Title: A8K2T7 – Receptor protein-tyrosine kinase, Homo sapiens

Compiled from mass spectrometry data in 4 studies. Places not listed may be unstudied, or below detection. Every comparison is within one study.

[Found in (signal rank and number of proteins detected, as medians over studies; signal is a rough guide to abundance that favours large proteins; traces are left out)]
hTERT-BJ-5ta fibroblasts [no. 430 of 2300 (1 study)]
craniopharyngioma [no. 1000 of 5300 (1 study)]
coronary artery smooth muscle cells [no. 1800 of 3600 (2 studies, 1500 to 2000)]